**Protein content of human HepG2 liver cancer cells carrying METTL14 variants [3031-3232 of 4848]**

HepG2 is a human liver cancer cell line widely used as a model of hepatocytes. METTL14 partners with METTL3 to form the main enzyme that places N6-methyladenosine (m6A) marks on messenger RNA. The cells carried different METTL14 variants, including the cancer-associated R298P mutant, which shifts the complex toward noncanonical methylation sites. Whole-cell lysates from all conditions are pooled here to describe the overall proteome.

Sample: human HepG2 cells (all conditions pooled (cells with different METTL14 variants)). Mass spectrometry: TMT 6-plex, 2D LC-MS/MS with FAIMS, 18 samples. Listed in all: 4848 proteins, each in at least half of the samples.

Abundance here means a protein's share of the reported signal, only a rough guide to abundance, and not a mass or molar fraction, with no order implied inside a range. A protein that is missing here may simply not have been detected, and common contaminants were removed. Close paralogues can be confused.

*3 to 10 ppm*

| Gene | Description |
| --- | --- |
| AAMDC | Mth938 domain-containing protein |
| ACTR10 | Actin-related protein 10 |
| AGPS | Alkyldihydroxyacetonephosphate synthase, peroxisomal |
| AK6 | Adenylate kinase isoenzyme 6 |
| APLP2 | Amyloid beta precursor like protein 2 |
| ARFRP1 | ADP-ribosylation factor-related protein 1 |
| ARHGEF18 | Rho guanine nucleotide exchange factor 18 |
| ARIH1 | E3 ubiquitin-protein ligase ARIH1 |
| ASF1A | Histone chaperone ASF1A |
| ATAD3B | ATPase family AAA domain-containing protein 3B |
| ATP13A1 | Endoplasmic reticulum transmembrane helix translocase |
| ATP6AP1 | V-type proton ATPase subunit S1 |
| ATP6V0A1 | V-type proton ATPase 116 kDa subunit a 1 |
| ATP9B | Probable phospholipid-transporting ATPase IIB |
| BABAM1 | BRISC and BRCA1-A complex member 1 |
| BAG5 | BAG family molecular chaperone regulator 5 |
| BID | BH3-interacting domain death agonist |
| BTAF1 | TATA-binding protein-associated factor 172 |
| CDC23 | Cell division cycle protein 23 homolog |
| CEBPZ | CCAAT/enhancer-binding protein zeta |
| CHCHD1 | Small ribosomal subunit protein mS37 |
| CHLSN | Protein cholesin |
| CLCNKA | Chloride channel protein ClC-Ka |
| CLIP2 | CAP-Gly domain-containing linker protein 2 |
| CLMN | Calmin |
| CLYBL | Citramalyl-CoA lyase, mitochondrial |
| COMMD4 | COMM domain-containing protein 4 |
| COQ7 | NADPH-dependent 3-demethoxyubiquinone 3-hydroxylase, mitochondrial |
| COX20 | Cytochrome c oxidase assembly protein COX20, mitochondrial |
| CSNK1D/CSNK1E | Casein kinase I isoform delta |
| DCAF8 | DDB1- and CUL4-associated factor 8 |
| DCP1A | mRNA-decapping enzyme 1A |
| DCUN1D5 | DCN1-like protein 5 |
| DDX28 | Probable ATP-dependent RNA helicase DDX28 |
| DDX47 | Probable ATP-dependent RNA helicase DDX47 |
| DEK | Protein DEK |
| DICER1 | Endoribonuclease Dicer |
| DIP2B | Disco-interacting protein 2 homolog B |
| DNAJC13 | DnaJ homolog subfamily C member 13 |
| DR1 | Protein Dr1 |
| DUS3L | tRNA-dihydrouridine(47) synthase [NAD(P)(+)]-like |
| EFL1 | Elongation factor-like GTPase 1 |
| EPN1 | Epsin-1 |
| EXOSC9 | Exosome complex component RRP45 |
| F8A1 | 40-kDa huntingtin-associated protein |
| FADS1 | Acyl-CoA (8-3)-desaturase |
| FAM3C | Protein FAM3C |
| FAM98B | Protein FAM98B |
| FHL3 | Four and a half LIM domains protein 3 |
| FIBP | Acidic fibroblast growth factor intracellular-binding protein |
| FLAD1 | FAD synthase |
| FNBP1 | Formin-binding protein 1 |
| GALNT1 | Polypeptide N-acetylgalactosaminyltransferase 1 |
| GALT | Galactose-1-phosphate uridylyltransferase |
| GBP1 | Guanylate-binding protein 1 |
| GCAT | 2-amino-3-ketobutyrate coenzyme A ligase, mitochondrial |
| GDE1 | Glycerophosphodiester phosphodiesterase 1 |
| GPAA1 | GPI-anchor transamidase component GPAA1 |
| GTF2A2 | Transcription initiation factor IIA subunit 2 |
| GYS1 | Glycogen [starch] synthase, muscle |
| H2AZ2/H2AZ1 | Histone H2A.V |
| HACD2 | Very-long-chain (3R)-3-hydroxyacyl-CoA dehydratase 2 |
| HAX1 | HCLS1-associated protein X-1 |
| HEATR6 | HEAT repeat-containing protein 6 |
| HNRNPH2 | Heterogeneous nuclear ribonucleoprotein H2 |
| HSPA13 | Heat shock 70 kDa protein 13 |
| IFT25 | Intraflagellar transport protein 25 homolog |
| IMPA2 | Inositol monophosphatase 2 |
| IPO8 | Importin-8 |
| ITCH | E3 ubiquitin-protein ligase Itchy homolog |
| ITPR3 | Inositol 1,4,5-trisphosphate-gated calcium channel ITPR3 |
| KIF11 | Kinesin-like protein KIF11 |
| KPNA4 | Importin subunit alpha-3 |
| LANCL2 | LanC-like protein 2 |
| LEMD2 | LEM domain-containing protein 2 |
| LIMS1 | LIM and senescent cell antigen-like-containing domain protein 1 |
| LLGL1 | Lethal(2) giant larvae protein homolog 1 |
| LMF2 | Lipase maturation factor 2 |
| LPCAT1 | Lysophosphatidylcholine acyltransferase 1 |
| LUC7L | Putative RNA-binding protein Luc7-like 1 |
| MAN1B1 | Endoplasmic reticulum mannosyl-oligosaccharide 1,2-alpha-mannosidase |
| MANBA | Beta-mannosidase |
| MBLAC2 | Acyl-coenzyme A thioesterase MBLAC2 |
| METAP1 | Methionine aminopeptidase 1 |
| MGRN1 | E3 ubiquitin-protein ligase MGRN1 |
| MOCOS | Molybdenum cofactor sulfurase |
| MPHOSPH10 | U3 small nucleolar ribonucleoprotein protein MPP10 |
| MRPL54 | Large ribosomal subunit protein mL54 |
| MSMO1 | Methylsterol monooxygenase 1 |
| MTARC1 | Mitochondrial amidoxime-reducing component 1 |
| NAGA | Alpha-N-acetylgalactosaminidase |
| NDRG2 | Protein NDRG2 |
| NDUFA10 | NADH dehydrogenase [ubiquinone] 1 alpha subcomplex subunit 10, mitochondrial |
| NDUFAF5 | Arginine-hydroxylase NDUFAF5, mitochondrial |
| NDUFS8 | NADH dehydrogenase [ubiquinone] iron-sulfur protein 8, mitochondrial |
| NEDD4 | E3 ubiquitin-protein ligase NEDD4 |
| NOL9 | Polynucleotide 5'-hydroxyl-kinase NOL9 |
| NT5DC3 | 5'-nucleotidase domain-containing protein 3 |
| NTAN1 | Protein N-terminal asparagine amidohydrolase |
| OSBPL11 | Oxysterol-binding protein-related protein 11 |
| PDRG1 | p53 and DNA damage-regulated protein 1 |
| PDS5A | Sister chromatid cohesion protein PDS5 homolog A |
| PEF1 | Peflin |
| PELP1 | Proline-, glutamic acid- and leucine-rich protein 1 |
| PHACTR4 | Phosphatase and actin regulator 4 |
| PHAX | Phosphorylated adapter RNA export protein |
| PHKG2 | Phosphorylase b kinase gamma catalytic chain, liver/testis isoform |
| PIH1D1 | PIH1 domain-containing protein 1 |
| PKP3 | Plakophilin-3 |
| PKP4 | Plakophilin-4 |
| PLPP3 | Phospholipid phosphatase 3 |
| PNO1 | RNA-binding protein PNO1 |
| POLR1A | DNA-directed RNA polymerase I subunit RPA1 |
| POLR3D | DNA-directed RNA polymerase III subunit RPC4 |
| POLRMT | DNA-directed RNA polymerase, mitochondrial |
| PPP1R2/PPP1R2B | Protein phosphatase inhibitor 2 |
| PQBP1 | Polyglutamine-binding protein 1 |
| PRIM2 | DNA primase large subunit |
| PRKRA | Interferon-inducible double-stranded RNA-dependent protein kinase activator A |
| PSMB10 | Proteasome subunit beta type-10 |
| PTPN2 | Tyrosine-protein phosphatase non-receptor type 2 |
| PTTG1IP | Pituitary tumor-transforming gene 1 protein-interacting protein |
| PURB | Transcriptional regulator protein Pur-beta |
| QRICH1 | Transcriptional regulator QRICH1 |
| RAB3D | Ras-related protein Rab-3D |
| RABAC1 | Prenylated Rab acceptor protein 1 |
| RABEP1 | Rab GTPase-binding effector protein 1 |
| RABEP2 | Rab GTPase-binding effector protein 2 |
| RANBP6 | Ran-binding protein 6 |
| RANBP9 | Ran-binding protein 9 |
| RBCK1 | RanBP-type and C3HC4-type zinc finger-containing protein 1 |
| RBM22 | Pre-mRNA-splicing factor RBM22 |
| RBM27 | RNA-binding protein 27 |
| RBM3 | RNA-binding protein 3 |
| RBM6 | RNA-binding protein 6 |
| RBP1 | Retinol-binding protein 1 |
| RCOR1/RCOR3 | REST corepressor 1 |
| REPS1 | RalBP1-associated Eps domain-containing protein 1 |
| RNASEH2B | Ribonuclease H2 subunit B |
| ROCK1 | Rho-associated protein kinase 1 |
| RP2 | Protein XRP2 |
| RPL36A | Large ribosomal subunit protein eL42 |
| RRP9 | U3 small nucleolar RNA-interacting protein 2 |
| RTN1 | Reticulon-1 |
| RTN3 | Reticulon-3 |
| RWDD1 | RWD domain-containing protein 1 |
| SAP18 | Histone deacetylase complex subunit SAP18 |
| SAT2 | Thialysine N-epsilon-acetyltransferase |
| SCAF8 | SR-related and CTD-associated factor 8 |
| SCFD2 | Sec1 family domain-containing protein 2 |
| SDHC | Succinate dehydrogenase cytochrome b560 subunit, mitochondrial |
| SEL1L | Protein sel-1 homolog 1 |
| SELENOO | Protein adenylyltransferase SelO, mitochondrial |
| SEPHS2 | Selenide, water dikinase 2 |
| SERPINA5 | Plasma serine protease inhibitor |
| SF3B5 | Splicing factor 3B subunit 5 |
| SIRT5 | NAD-dependent protein deacylase sirtuin-5, mitochondrial |
| SKIC2 | Superkiller complex protein 2 |
| SLC12A9 | Solute carrier family 12 member 9 |
| SLC25A20 | Mitochondrial carnitine/acylcarnitine carrier protein |
| SLC26A6 | Solute carrier family 26 member 6 |
| SNRPD1 | Small nuclear ribonucleoprotein Sm D1 |
| SNX30 | Sorting nexin-30 |
| SNX7 | Sorting nexin-7 |
| SPHK1 | Sphingosine kinase 1 |
| SRA1 | Steroid receptor RNA activator 1 |
| SSU72 | RNA polymerase II subunit A C-terminal domain phosphatase SSU72 |
| STARD9 | StAR-related lipid transfer protein 9 |
| STAT5B/STAT5A | Signal transducer and activator of transcription 5B |
| STK24 | Serine/threonine-protein kinase 24 |
| STX12 | Syntaxin-12 |
| TEX264 | Testis-expressed protein 264 |
| TFPI | Tissue factor pathway inhibitor |
| THUMPD3 | tRNA (guanine(6)-N(2))-methyltransferase THUMP3 |
| TMEM205 | Transmembrane protein 205 |
| TMEM245 | Transmembrane protein 245 |
| TMF1 | TATA element modulatory factor |
| TMX4 | Thioredoxin-related transmembrane protein 4 |
| TOLLIP | Toll-interacting protein |
| TRIM71 | E3 ubiquitin-protein ligase TRIM71 |
| TSC22D1 | TSC22 domain family protein 1 |
| TTC28 | Tetratricopeptide repeat protein 28 |
| TTC4 | Tetratricopeptide repeat protein 4 |
| TUBB6 | Tubulin beta-6 chain |
| UBA7 | Ubiquitin-like modifier-activating enzyme 7 |
| UBE3C | Ubiquitin-protein ligase E3C |
| UBE4B | Ubiquitin conjugation factor E4 B |
| UBTF | Nucleolar transcription factor 1 |
| UBXN4 | UBX domain-containing protein 4 |
| UQCC1 | Ubiquinol-cytochrome c reductase complex assembly factor 1 |
| VPS11 | Vacuolar protein sorting-associated protein 11 homolog |
| WASHC5 | WASH complex subunit 5 |
| WBP11 | WW domain-binding protein 11 |
| WDR48 | WD repeat-containing protein 48 |
| WDR87 | WD repeat-containing protein 87 |
| XPO6 | Exportin-6 |
| YIF1A | Protein YIF1A |
| YIPF3 | Protein YIPF3 |
| YTHDC2 | 3'-5' RNA helicase YTHDC2 |
| ZMIZ1/ZMIZ2 | Zinc finger MIZ domain-containing protein 1 |
| ZNF330 | Zinc finger protein 330 |
| ZNF622 | Cytoplasmic 60S subunit biogenesis factor ZNF622 |